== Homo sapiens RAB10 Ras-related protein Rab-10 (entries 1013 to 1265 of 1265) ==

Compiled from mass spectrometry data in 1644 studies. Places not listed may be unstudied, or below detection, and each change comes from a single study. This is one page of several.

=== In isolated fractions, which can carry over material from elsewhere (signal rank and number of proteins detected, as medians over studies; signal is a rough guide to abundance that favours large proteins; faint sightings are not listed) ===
• BEAS-2B cells, nucleus; rank 450 of 3600 (1 study)
• aortic valve, extracellular vesicles; rank 220 of 900 (1 study)
• IMR-90 cells, insoluble fraction; rank 640 of 7300 (1 study)
• HCT116 cells, nucleus; rank 490 of 4100 (2 studies, 270 to 700)
• retina, RIPA buffer extract; rank 530 of 4600 (1 study)
• cerebral cortex, microvessels; rank 630 of 6100 (1 study)
• HCT116 cells, membranes; rank 450 of 3100 (2 studies, 330 to 570)
• KE-37 cells, centrosomes; rank 450 of 3000 (1 study)
• naive pluripotent stem cells, chromatin; rank 610 of 5600 (1 study)
• substantia nigra, neuromelanin granules; rank 340 of 1800 (1 study)
• HD-MB03 cells, nucleus; rank 380 of 2200 (1 study)
• hippocampus, RIPA buffer extract; rank 550 of 4200 (1 study)
• carotid atherosclerotic plaque, extracellular vesicles; rank 270 of 980 (2 studies)
• MDS-L cells, nucleus; rank 430 of 2400 (1 study)
• HCT116 cells, mitochondria; rank 470 of 2700 (1 study)
• HepG2 cells, mitochondria; rank 380 of 1700 (1 study)
• brain, total lysate; rank 300 of 1100 (1 study)
• SK-BR-3 cells, membranes; rank 470 of 2500 (1 study)
• cardiac progenitor cells, extracellular vesicles; rank 350 of 1300 (1 study)
• Caco-2 cells, membranes; rank 500 of 2600 (1 study)
• breast adipose tissue, extracellular vesicles; rank 460 of 2300 (1 study)
• AMO-1 cells, cell surface; rank 560 of 3300 (3 studies, 280 to 910)
• OMM2.5 cells, extracellular vesicles; rank 390 of 1600 (1 study)
• dermal fibroblasts, extracellular matrix; rank 380 of 1400 (1 study)
• myeloma plasma cells, cell surface; rank 460 of 2000 (1 study)
• IMR-90 cells, lysosomes; rank 370 of 1300 (1 study)
• trophectoderm stem cells, extracellular vesicles; rank 480 of 2300 (1 study)
• L363 cells, cell surface; rank 570 of 3000 (1 study)
• SH-SY5Y cells, mitochondria; rank 570 of 3000 (1 study)
• MDA-MB-231 cells, cytosol; rank 690 of 4200 (1 study)
• RPMI 8226 cells, cell surface; rank 570 of 2900 (2 studies, 440 to 710)
• cerebral cortex, sarkosyl-insoluble fraction; rank 460 of 1800 (1 study)
• HUVEC, extracellular matrix deposit; rank 450 of 1700 (1 study)
• glomerulus, cellular fraction; rank 520 of 2300 (1 study)
• brain microvascular endothelial cells, extracellular vesicles; rank 510 of 2200 (2 studies, 160 to 870)
• apoptotic bodies, extracellular vesicles; rank 520 of 2200 (1 study)
• pancreatic cancer cell lines, nucleus; rank 580 of 2800 (1 study)
• BV-173 cells, cell surface; rank 560 of 2500 (1 study)
• MDA-MB-231 cells, nucleus; rank 770 of 4600 (1 study)
• retina, lysis buffer extract; rank 760 of 4400 (1 study)
• BEL-1 cells, cell surface; rank 570 of 2300 (1 study)
• angular gyrus, sarkosyl-insoluble fraction; rank 1000 of 7500 (1 study)
• HEK293T cells, extracellular vesicles; rank 590 of 2300 (4 studies, 560 to 830)
• PNT2 cells, membranes; rank 680 of 3000 (1 study)
• kidney tubulointerstitium, cellular fraction; rank 560 of 2000 (1 study)
• U2OS cells, mitochondria; rank 580 of 2100 (1 study)
• KOPN-8 cells, cell surface; rank 590 of 2100 (1 study)
• TOM-1 cells, cell surface; rank 610 of 2300 (1 study)
• SUP-B15 cells, cell surface; rank 620 of 2300 (1 study)
• liver, microsomes; rank 800 of 3800 (1 study)
• SH-SY5Y cells, cell surface; rank 630 of 2300 (1 study)
• Huh7 cells, cytoplasm; rank 1000 of 5700 (1 study)
• retinal pigment epithelium, mitochondria-enriched fraction; rank 860 of 4100 (1 study)
• SEM cells, cell surface; rank 650 of 2400 (1 study)
• K562 cells, mitochondria soluble fraction; rank 630 of 2200 (1 study)
• KM12L4a cells, culture medium; rank 710 of 2700 (1 study)
• seminal plasma, extracellular vesicles; rank 650 of 2200 (1 study)
• H1299 cells, nuclear inclusions; rank 800 of 3300 (1 study)
• K562 cells, NP-40-soluble fraction; rank 1000 of 5400 (1 study)
• SW480 cells, culture medium; rank 1000 of 5100 (1 study)
• HUVEC, culture medium; rank 800 of 3100 (1 study)
• brain, sarkosyl-insoluble fraction; rank 720 of 2500 (1 study)
• HEK293F cells, cytosol; rank 800 of 2900 (1 study)
• kidney organoids, cellular fraction; rank 980 of 4100 (1 study)
• metastatic melanoma tissue, extracellular vesicles; rank 1200 of 6000 (1 study)
• iPSC-derived cortical neurons, insoluble fraction; rank 880 of 3200 (1 study)
• HEK293 cells, soluble fraction; rank 1000 of 4300 (1 study)
• SU-DHL-5 cells, chromatin; rank 940 of 3400 (1 study)
• U2OS cells, nucleus; rank 910 of 3100 (1 study)
• liver, low-speed pellet; rank 980 of 3600 (1 study)
• pancreatic cancer cell lines, cell surface; rank 1000 of 3600 (1 study)
• ASC52telo cells, extracellular vesicles; rank 1100 of 3700 (1 study)
• angular gyrus, Sarkosyl-soluble fraction; rank 1100 of 4000 (1 study)
• foreskin fibroblasts, nucleus; rank 1200 of 4500 (1 study)
• HEK293 cells, nucleoplasm; rank 1200 of 4000 (1 study)
• fibroblasts, organelles (Homo sapiens with Murine respirovirus); rank 1600 of 6700 (1 study)
• fibroblasts, organelles; rank 1600 of 6700 (1 study)
• HBEC34-KT cells, culture medium; rank 1400 of 5000 (1 study)

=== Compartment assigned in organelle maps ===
• endoplasmic reticulum; MRC-5 cells, fibroblasts, THP-1 cells
• cytoplasm; MRC-5 cells, fibroblasts
• plasma membrane (UniProt gives cytoplasmic vesicle membrane and Golgi); HEK293 cells, SGBS preadipocytes, CFBE41o- cells, A549 cells

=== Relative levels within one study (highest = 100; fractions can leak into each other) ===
• biliary tract cancer cell lines 100, kidney cancer cell lines 87, pleura cancer cell lines 82, upper aerodigestive tract cancer cell lines 73, down to autonomic ganglia cancer cell lines 41
• HCC1419 cells 100, BT-20 cells 99, MCF7 cells 81, MDA-MB-157 cells 78, down to T47D cells 54
• SUP-B15 cells cell surface 100, TOM-1 cells cell surface 99, BV-173 cells cell surface 95, BEL-1 cells cell surface 89, down to EBV B lymphoblastoid cells cell surface 24
• HL-60 cells 100, HEL92.1.7 cells 79, U-937 cells 77, PLB-985 cells 73, down to OCI-AML5 cells 33
• RPMI-7951 cells 100, SH-4 cells 71, G-361 cells 63, SK-MEL-3 cells 63, down to SK-MEL-1 cells 41
• SU.86.86 cells 100, TT cells 86, COR-L24 cells 56, KYSE-270 cells 35
• NUGC cells 100, HFE cells 43, MKN cells 39
• fractions of trophectoderm stem cells: extracellular vesicles 100, nanovesicles 62, whole 28
• PLC/PRF/5 cells 100, HuH-1 cells 99, HuH-6 cells 82, HLF cells 56, down to Hep3B cells 27
• MCF7 cells 100, NCI-H2030 cells 91, K562 cells 79, BLM cells 77, down to Jurkat cells 50
• AsPC-1 cells 100, Panc 10.05 cells 86, HPAC cells 80, PANC-1 cells 67, down to MIA PaCa-2 cells 28
• HuH-1 cells 100, PLC/PRF/5 cells 100, Huh-6 cells 82, HLF cells 56, down to Hep3B cells 27
• SK-OV-3 cells 100, CaOV3 cells 71, OVSAHO cells 57, JHOC-5 cells 53, down to A2780 cells 35
• fractions of HEK293T cells: REEP5-positive ER membrane vesicles 100, microsomes 19, whole 7
• fractions of HEK293T cells: SEC61b-positive ER membrane vesicles 100, microsomes 30, whole 13
• fractions of MDA-MB-231 cells: blebbisomes 100, motile vesicles 81, large extracellular vesicles 79, small extracellular vesicles 46

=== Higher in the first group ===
• 6 Gy irradiation (48 h) vs untreated, in PBRM1 knockout cells — human 1BR3-hTERT immortalized fibroblasts — 1.3× (n=2)
• 3D culture vs 2D adherent culture, control shGFP cells — human A673 Ewing sarcoma cells — 1.5× (n=3)
• osteogenic induction for 14 days vs growth medium (day 0), mock control cells — human ASC/TERT1 adipose-derived mesenchymal stem cells carrying an empty vector — 1.6× (n=3)
• COVID-19 patients vs healthy controls — high-abundance-protein-depleted serum from adult humans — 1.4× (n=7)
• adipogenic differentiation (14 days) vs undifferentiated — human bone marrow-derived mesenchymal stromal cells expanded in culture — 2× (n=5)
• day 70 vs day 0 of differentiation — human cerebral organoids derived from stem cells — 1.5× (n=4)
• day 120 vs day 0 of differentiation — human cerebral organoids derived from stem cells — 1.5× (n=4)
• cortical organoids (IDMA medium) vs undifferentiated iPSCs — 10-week cortical organoids differentiated from human induced pluripotent stem cells vs human induced pluripotent stem cells (UCLiOO017-A-1 line) — 6.3× (n=3)
• cortical organoids (BrainPhys medium) vs undifferentiated iPSCs — 10-week cortical organoids differentiated from human induced pluripotent stem cells vs human induced pluripotent stem cells (UCLiOO017-A-1 line) — 7.1× (n=3)
• covalent PIN1 inhibitor CL41 vs DMSO — cultured human cells — 1.3× (n=2)
• 60 days of differentiation vs undifferentiated stem cells — human neocortex-derived neuroepithelial stem cell cultures — 1.6× (n=3)
• neoplastic parenchyma vs histologically healthy acinar parenchyma — microdissected parenchymal regions of pancreas from pancreatic ductal adenocarcinoma patients — 2.1× (n=9)
• MG132 vs DMSO in complete medium — human HEK293T cells — 2.1× (n=4)
• MG132 vs DMSO in cysteine-free medium — human HEK293T cells — 3.8× (n=4)
• MLN4924 vs DMSO in cysteine-free medium — human HEK293T cells — 2.2× (n=4)
• day 12 of HC3X differentiation vs day 0 undifferentiated — human induced pluripotent stem cells undergoing hepatogenic differentiation — 1.6× (n=4)
• day 20 of HC3X differentiation vs day 0 undifferentiated — human induced pluripotent stem cells undergoing hepatogenic differentiation — 2.1× (n=4)
• serum-free substitute vs fetal bovine serum at seeding, 1 week culture — 3D spheroids of primary human hepatocytes — 1.6× (n=4)
• replicative senescent vs proliferative, both ATP-supplemented — NP-40-insoluble fraction of human IMR90 lung fibroblasts — 1.5× (n=4)
• induced hepatocytes vs iPSCs, both control — induced hepatocytes differentiated from human iPSCs in culture vs human induced pluripotent stem cells — 2.4× (n=5)
• Ngn2-induced neurons (18 days) vs hiPSCs — human hiPSC-derived Ngn2-induced neurons vs human hiPSCs — 3.3× (n=2)
• day 10 vs day 0 of neuronal differentiation — H9 human embryonic stem cells differentiating into induced neurons by NGN2 induction — 1.3× (n=2)
• day 12 vs day 0 of neuronal differentiation — H9 human embryonic stem cells differentiating into induced neurons by NGN2 induction — 1.6× (n=2)
• 9 days of differentiation vs undifferentiated iPSCs — human iPSC-derived NGN2-induced glial-free excitatory neurons (igNeurons) differentiated from iPSCs — 2.9× (n=3)
• day 40 neurons vs undifferentiated iPSCs — human iPSC-derived NGN2-induced glial-free excitatory neurons (igNeurons) differentiated from iPSCs — 4.9× (n=3)
• day 7 of neuronal induction vs undifferentiated iPSCs — human iPSC-derived cells carrying doxycycline-inducible NGN2, cultured feeder-free — 1.7× (n=3)
• day 14 of neuronal induction vs undifferentiated iPSCs — human iPSC-derived cells carrying doxycycline-inducible NGN2, cultured feeder-free — 2× (n=3)
• day 17 of differentiation vs day 0 — human induced pluripotent stem cells differentiated into keratinocytes in culture — 1.8× (n=5)
• IFNγ plus LPS vs IL-4 (48 h) — macrophages differentiated from human induced pluripotent stem cells — 1.5× (n=3)
• day 7 of neuronal differentiation vs undifferentiated iPSCs — human KOLF2.1J iPSCs differentiated into neurons in culture — 2.1× (n=5)
• day 10 of neuronal differentiation vs undifferentiated iPSCs — human KOLF2.1J iPSCs differentiated into neurons in culture — 2.5× (n=5)
• day 14 of neuronal differentiation vs undifferentiated iPSCs — human KOLF2.1J iPSCs differentiated into neurons in culture — 2.6× (n=5)
• day 21 of neuronal differentiation vs undifferentiated iPSCs — human KOLF2.1J iPSCs differentiated into neurons in culture — 2.5× (n=5)
• day 28 of neuronal differentiation vs undifferentiated iPSCs — human KOLF2.1J iPSCs differentiated into neurons in culture — 2.8× (n=5)
• day 5 vs day 0 of doxycycline-induced NGN3 differentiation — human NGN3-inducible iPSC-derived neurons (NGN3m line) differentiated in culture — 1.9× (n=3)
• day 4 of differentiation vs day 0 iPSCs — human Ff-I01 iPSCs differentiated into hepatocyte-like cells in 2D culture — 1.8× (n=2)
• day 7 of differentiation vs day 0 iPSCs — human Ff-I01 iPSCs differentiated into hepatocyte-like cells in 2D culture — 2.4× (n=3)
• day 9 of differentiation vs day 0 iPSCs — human Ff-I01 iPSCs differentiated into hepatocyte-like cells in 2D culture — 1.8× (n=3)
• day 11 of differentiation vs day 0 iPSCs — human Ff-I01 iPSCs differentiated into hepatocyte-like cells in 2D culture — 1.9× (n=3); this study has 3 more such comparisons
• aortic valve stenosis vs mitral valve regurgitation — left ventricular myocardial tissue of human adults — 1.7× (n=17)
• lymphocyte-rich hepatocellular carcinoma vs adjacent normal tissue — formalin-fixed paraffin-embedded liver tissue from patients with hepatocellular carcinoma — 2.4× (n=13)
• severe alcohol-related hepatitis vs healthy liver — RIPA-insoluble protein fraction of human liver tissue — 2.3× (n=11)
• severe alcohol-related hepatitis vs alcohol-related cirrhosis — RIPA-insoluble protein fraction of human liver tissue — 1.8× (n=11)
• day 15 of differentiation vs day 0, wild type — human LUHMES cells differentiated towards neurons in culture — 2.9× (n=3)
• M1 macrophages vs monocytes — monocyte-derived myeloid cells from healthy human blood donors vs monocytes from healthy human blood donors — 1.8× (n=3)
• palbociclib (7 days) vs DMSO, in serum-containing medium — human MDA-MB-231 breast cancer cells — 1.3× (n=2)
• palbociclib (7 days) vs DMSO — serum-free culture medium of human MDA-MB-231 breast cancer cells — 1.5× (n=3)
• radioresistant vs parental (radiosensitive) — human MDA-MB-231 triple-negative breast cancer cells — 1.6× (n=3)
• E14 (1 µM, 18 h) vs DMSO — human MM.1S multiple myeloma cells — 2.8× (n=4)
• IGF1 supplementation vs none, day 7 of differentiation — primary human myotubes differentiated in culture from skeletal muscle myoblasts in serum-free medium — 1.6× (n=4)
• IGF1 supplementation vs none, day 8 of differentiation — primary human myotubes differentiated in culture from skeletal muscle myoblasts in serum-free medium — 1.5× (n=4)
• IGF1 supplementation vs none, day 9 of differentiation — primary human myotubes differentiated in culture from skeletal muscle myoblasts in serum-free medium — 1.7× (n=4)
• IGF1 supplementation vs none, day 10 of differentiation — primary human myotubes differentiated in culture from skeletal muscle myoblasts in serum-free medium — 1.6× (n=4)
• day 10 vs day 1 of differentiation, with IGF1 — primary human myotubes differentiated in culture from skeletal muscle myoblasts in serum-free medium — 2.2× (n=4)
• doxycycline-induced CDS2 knockout vs DMSO vehicle — human OMM2.5 uveal melanoma cells expressing Cas9 with a doxycycline-inducible CDS2 sgRNA — 1.5× (n=3)
• pancreatic ductal adenocarcinoma vs normal — formalin-fixed paraffin-embedded pancreas tissue from people — 1.6× (n=9)
• day 18 vs day 0 of neuronal induction, 3D culture — human ReNcell neural stem cells differentiated into neurons — 1.4× (n=2)
• retinoic acid in 10% FBS for 6 days vs undifferentiated — human SH-SY5Y neuroblastoma cells — 1.9× (n=3)
• 2 days after wounding vs 1 day after wounding — full-thickness skin biopsies from leg wounds of healthy older adults — 1.8× (n=14)
• 7 days after wounding vs 1 day after wounding — full-thickness skin biopsies from leg wounds of healthy older adults — 1.4× (n=14)
• periprosthetic joint infection vs non-infectious arthroplasty failure — sonicate fluid from arthroplasty components removed at revision surgery from people — 1.5× (n=24)
• TNF plus cycloheximide (4 h) vs before treatment — culture supernatant of human THP-1 cells — 15× (n=4)
• TNF plus cycloheximide (24 h) vs before treatment — culture supernatant of human THP-1 cells — 3.2× (n=4)
• stage T2-T3 grade 3 vs stage Ta grade 1 tumours — urothelial bladder cancer tissue from patients — 1.8× (n=6)

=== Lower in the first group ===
• HIV-1 and SARS-CoV-2 co-infection vs mock — primary human brain astrocytes cultured from healthy cortical tissue — 1.3× (n=3)
• primary colorectal carcinoma vs normal adjacent mucosa — colon tissue of patients with metastatic colorectal cancer — 4.7× (n=4)
• Barrett's esophagus vs normal esophagus — esophageal biopsies from humans — 2.3× (n=5)
• 25 µM mitragynine (24 h) vs DMSO vehicle — human HT-29 colorectal adenocarcinoma cells — 2× (n=5)
• CCPG1 loss added to FAM134A/B/C and TEX264 quadruple knockout (quintuple vs quadruple knockout) — day-12 induced neurons derived from human H9 embryonic stem cells — 1.4× (n=3)
• iPSC 201B7 vs parental dermal fibroblasts — human induced pluripotent stem cells 201B7 vs human dermal fibroblasts HDF1388 in culture — 2.2× (n=3)
• co-culture with neural progenitor cells vs spheroids alone — human MCF-7 breast cancer cells FACS-sorted from 3D spheroids — 1.8× (n=4)
• CAF-induced MDSC vs immature dendritic cells — monocyte-derived myeloid cells from healthy human blood donors — 1.7× (n=3)
• CPSF6 knockdown vs non-silencing control, both at 32 °C — human U-2 OS osteosarcoma cells — 1.6× (n=4)
• recipients 1 year after transplantation vs donors before transplantation — urine of people in living kidney transplantation — 1.6× (n=4)
• reconditioning with whole blood vs decellularized — tissue-engineered human veins — 1.5× (n=15)

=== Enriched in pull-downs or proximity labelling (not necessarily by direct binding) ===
• HA-SARS-CoV-2 ORF3 pull-down vs control pull-down — anti-HA pull-downs from human A549 cells expressing HA-tagged viral proteins — 8.1× (n=4)
• HA-SARS-CoV ORF3a pull-down vs control pull-down — anti-HA pull-downs from human A549 cells expressing HA-tagged viral proteins — 2.9× (n=4)
• HA-SARS-CoV-2 NSP3 macrodomain pull-down vs control pull-down — anti-HA pull-downs from human A549 cells expressing HA-tagged viral proteins — 3× (n=4)
• NCAP-GFP-His pull-down vs GFP-His alone, both untreated — anti-His pull-downs from human A549 lung carcinoma cells transfected with GFP-His-tagged constructs — 2.1× (n=3)
• calnexin-HA pull-down vs untagged-cell pull-down, mock-infected — anti-HA pull-downs of ER-enriched post-mitochondrial fractions from human A549 cells — 4.3× (n=6)
• extracellular vesicles vs conditioned medium — extracellular vesicles from primary human adipose-derived stem/stromal cells cultured in serum-free medium vs conditioned medium of primary human adipose-derived stem/stromal cells cultured in serum-free medium — quantified only in ASC vesicles (n=3)
• C15TeOPP probe vs FPP control — streptavidin pull-downs of OSTAC-biotinylated proteins from human AML-3 leukemia cells — 5.5× (n=3)
• MyrPalm-BirA* with biotin vs non-targeted BirA* — streptavidin pull-downs from sucrose-gradient fractions of human cells expressing MyrPalm-BirA* vs streptavidin pull-downs from sucrose-gradient fractions of human cells expressing BirA* — quantified only in MyrPalm plus biotin (n=2)
• NDUFA9 pull-down vs mitochondrial-targeted control, empty vector, DMSO — streptavidin pull-downs of mitochondrial fractions from human cultured cells expressing TurboID (BF) fusions — 2.6× (n=3)
• ATP5A pull-down vs mitochondrial-targeted control, empty vector, DMSO — streptavidin pull-downs of mitochondrial fractions from human cultured cells expressing TurboID (BF) fusions — 2.2× (n=3)
• TXNDC15-GFP pull-down vs control IP — GFP pull-downs from human cultured epithelial cells — 11× (n=2)
• extracellular vesicles vs conditioned medium — extracellular vesicles from primary human dermal fibroblasts cultured in serum-free medium vs conditioned medium of primary human dermal fibroblasts cultured in serum-free medium — quantified only in DF vesicles (n=3)
• x-alk-TA probe with UV vs without UV — neutravidin pull-downs of clicked probe-labeled proteins from human epithelial cancer cells — 3.8× (n=4)
• PIH1D1 BioID vs EGFP BioID, starvation — streptavidin pull-downs of BioID-labelled proteins from human Flp-In T-REx 293 cells — quantified only in PIH1D1 starved (n=3)
• nsp1-BioID2 pull-down vs BioID2-HA control pull-down — streptavidin pull-downs of biotinylated proteins from human HEK293 cells expressing BioID2 fusions — quantified only in nsp1-BioID2 (n=2)
• DOR-APEX2 pull-down vs cytoplasmic GFP-APEX2 pull-down, both with non-targeting siRNA — streptavidin pull-downs of APEX2-biotinylated proteins from human HEK293 Flp-In cells — 2.2× (n=3)
• alkyne probe ABP816 pull-down vs DMSO — streptavidin pull-downs of probe-labelled HEK293 cell lysate — quantified only in Probe ABP816 (n=3)
• FLAG-TOM20 pull-down vs control pull-down — anti-FLAG pull-downs of mitochondria from human HEK293 Flp-In T-REx cells — 3.1× (n=4)
• SFB-FAM134B pull-down vs SFB-empty pull-down, both with non-targeting siRNA — pull-downs of SFB-tagged proteins from human HEK293T cells — 2× (n=3)
• lysosomal APEX2 (LAMP1) vs cytosolic APEX2 (NES) — streptavidin pull-downs of APEX2-biotinylated proteins from human HEK293T cells — 2.6× (n=3)
• late endosome/lysosome APEX2 (LAMTOR1) vs cytosolic APEX2 (NES) — streptavidin pull-downs of APEX2-biotinylated proteins from human HEK293T cells — 2.3× (n=3)
• TurboID::SQSTM1 pull-down vs TurboID alone — streptavidin pull-downs of biotinylated proteins from human HEK-293T cells transduced with lentiviral constructs — 2.9× (n=4)
• TOMM22-FLAG pull-down vs empty vector pull-down — anti-FLAG pull-downs from mitochondria of human HEK293T cells — 2.5× (n=4)
• TOMM22-FLAG pull-down vs empty vector pull-down, both after tBu-PhoX crosslinking — anti-FLAG pull-downs from mitochondria of human HEK293T cells — 6.4× (n=5)
• UltraID-MALT1 wild type vs UltraID-P2A-MALT1 control — streptavidin pull-downs of biotin-labelled proteins from MALT1-knockout Jurkat cells reconstituted with UltraID constructs — quantified only in UltraID-MALT1 wt (n=3)
• 3D spheroids (tumor-initiating cell enriched) vs 2D culture — human L3.6pl pancreatic cancer cells — 1.6× (n=2)
• 3D spheroids (tumor-initiating cell enriched) vs 2D culture — human L3.6sl pancreatic cancer cells — 1.3× (n=2)
• farnesyl-azide labeled pull-down vs unlabeled control — farnesyl-azide pull-downs from human NCI-H1975 lung cancer cells — 2.1× (n=3)
• Ac4GalNAz-labelled pull-down vs vehicle (DMSO) pull-down — streptavidin pull-downs of newly synthesized extracellular matrix proteins from human NCI-H358 lung carcinoma cells grown in decellularized rat lung scaffolds — 2.8× (n=3)
• farnesyl-azide labeled pull-down vs unlabeled control — farnesyl-azide pull-downs from human NCI-H727 lung cancer cells — 2.2× (n=3)
• 673A-Ald probe pull-down vs DMSO no-probe control — streptavidin pull-downs from human cells with doxycycline-induced NRAS Q61R expression after 14 days of senescence induction — 3.4× (n=4)
• TwinStrep-CCT1 pull-down vs mock translation — StrepTactin pull-downs from in vitro translation reactions in rabbit reticulocyte lysate — quantified only in CCT1 bait (n=3)
• TwinStrep-CCT5 pull-down vs mock translation — StrepTactin pull-downs from in vitro translation reactions in rabbit reticulocyte lysate — quantified only in CCT5 bait (n=3)
• HA-Ub-PA probe pull-down vs no-probe control — anti-HA pull-downs from human SH-SY5Y neuroblastoma cell lysates — 2.1× (n=2)
• probe 2 vs Navtemadlin alone without probe — streptavidin-enriched proteins from human SJSA-1 cells photo-crosslinked with clickable probes — 2.3× (n=4)
• PP-2 probe (5 µM) vs null probe (20 µM) — biotin-azide Neutravidin pull-downs of photo-crosslinked probe-labelled proteins from human SJSA-1 cells — 3.3× (n=4)
• YFP-PML pull-down vs wild-type control pull-down, both untreated — anti-GFP nanobody pull-downs from nuclear extracts of human U2OS cells — 2.8× (n=4)
• Cav-1 pull-down vs IgG isotype control pull-down — anti-Cav-1 pull-downs from human XG-21 myeloma cells vs anti-IgG isotype control pull-downs from human XG-21 myeloma cells — 2.2× (n=5)

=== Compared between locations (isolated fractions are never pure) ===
• embryonal carcinoma cells vs foreskin fibroblasts — Homo sapiens — 1.7× lower (n=3)
• late vs early endosomes, infected without amphotericin B — Homo sapiens A549 cells — 1.8× higher (n=3)
• EV-rich SEC fraction vs bulk protein SEC fraction — Homo sapiens ascites — 56× higher (n=12)
• P1 subpopulation vs unfractionated bulk sEVs — Homo sapiens cardiac progenitor cells extracellular vesicles — 2.4× higher (n=4)
• P2 subpopulation vs unfractionated bulk sEVs — Homo sapiens cardiac progenitor cells extracellular vesicles — 1.9× higher (n=4)
• membrane/organelle fraction vs cytosol, resting cells — Homo sapiens CD4+ T cells — 2.6× higher (n=3)
• nucleus vs cytoplasm in mock-infected cells — Homo sapiens cultured cells — 5.6× lower (n=4)
• non-vesicular fraction vs small EVs — conditioned medium of human DiFi colorectal cancer cells grown in a 3D hollow-fiber bioreactor — quantified only in Small EVs (n=4)
• embryonic stem cells vs foreskin fibroblasts — Homo sapiens — 1.9× lower (n=3)
• fibroblasts vs embryonic stem cells — Homo sapiens — 1.6× higher (n=3)
• fibroblasts vs iPSCs — Homo sapiens — 1.4× higher (n=3)
• nuclear vs cytoplasmic fraction, mock-infected — Homo sapiens foreskin fibroblasts — 3.8× lower (n=3)
• nuclear fraction vs cytoplasmic fraction — Homo sapiens HEK293F cells — 3× lower (n=4)
• microsomes vs cell lysate — human HEK293T cells expressing cleavable epitope-tagged REEP5 — 2.6× higher (n=3)
• microsomes vs cell lysate — human HEK293T cells expressing cleavable epitope-tagged SEC61b — 2.2× higher (n=3)
• HLE cells vs PH5CH hepatocytes — Homo sapiens — 1.6× higher (n=3)
• neurites vs somata, wild-type ZNF804A — Homo sapiens iPSC-derived cortical neurons — 1.8× higher (n=5)
• 30,000 g pellet vs 10,000 g pellet — extracellular vesicles from conditioned medium of human Jurkat cells — 1.7× higher (n=3)
• 100,000 g pellet vs 10,000 g pellet — extracellular vesicles from conditioned medium of human Jurkat cells — 1.8× higher (n=3)
• KURAMOCHI vs CAOV3 cells — Homo sapiens — 1.7× lower (n=6)
• CD44-negative GLAST-negative oligodendrocyte-like cells vs CD44-positive GLAST-positive astrocyte-like cells — sorted cells of the IDH1-mutant astrocytoma-derived line LGG275 after growth factor withdrawal — 1.5× lower (n=3)
• liver sinusoidal endothelial cells vs hepatocytes — Homo sapiens — 1.6× lower (n=3)
• low-density vs normal-density neutrophils, both after surgery — Homo sapiens — 2.1× lower (n=4)
• MCF-7 vs HEK293 cells — Homo sapiens — 1.9× higher (n=3)
• MoVes vs small EVs — extracellular vesicles from human MDA-MB-231 breast cancer cells — 1.8× higher (n=3)
• monocytes vs CD8+ T cells — Homo sapiens — 2.2× higher (n=4)
• extracellular vesicle fraction vs soluble factor fraction — serum-free conditioned medium of human MRC5 lung fibroblasts — 2.2× higher (n=5)
• stroma vs tumor epithelium — Homo sapiens — 2.3× lower (n=15)
• PC3 vs 22RV1 cells, both vehicle controls in full medium — Homo sapiens — 2× higher (n=2)
• large EVs vs small EVs, both from non-demented controls — Homo sapiens prefrontal cortex — 2.7× lower (n=3, technical repeats)
• RKO cells vs iPSCs — Homo sapiens — 1.3× lower (n=3)
• small extracellular vesicles vs cell lysate — human SW480 colorectal cancer cells — 3.2× higher (n=3)
• large extracellular vesicles vs cell lysate — human SW480 colorectal cancer cells — 3.4× higher (n=3)
• small extracellular vesicles vs cell lysate — human SW620 colorectal cancer cells — 2.9× higher (n=3)
• large extracellular vesicles vs cell lysate — human SW620 colorectal cancer cells — 2.3× higher (n=3)
• extruded nanovesicles vs whole cell lysate — Homo sapiens trophectoderm stem cells — 1.9× higher (n=5)
• extracellular vesicles vs whole cell lysate — Homo sapiens trophectoderm stem cells — 3.8× higher (n=6)
• purified myelin vs white matter homogenate — Homo sapiens white matter — 2.2× higher (n=2)
• white matter vs cortex in control brain — laser-microdissected formalin-fixed post-mortem human brain tissue — 2× higher (n=3)

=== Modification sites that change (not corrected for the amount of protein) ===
• T174 phosphorylation (P61026): 10% serum (10 min) vs untreated — human ML-1 cells — 1.8× lower (n=4)
• T5 phosphorylation (P61026): 30 min anti-IgM stimulation vs unstimulated, both with DMSO solvent — human BL-2 Burkitt lymphoma cells — 3× higher (n=2)
• Y6 phosphotyrosine (P61026): CRP-XL (10 µg/ml, 5 min) vs resting — washed blood platelets from healthy adult volunteers — 1.5× lower (n=5)
• Y6 phosphorylation (P61026): pancreatic tumor vs non-tumor tissue — human pancreatic tissue — 3.3× lower (n=15)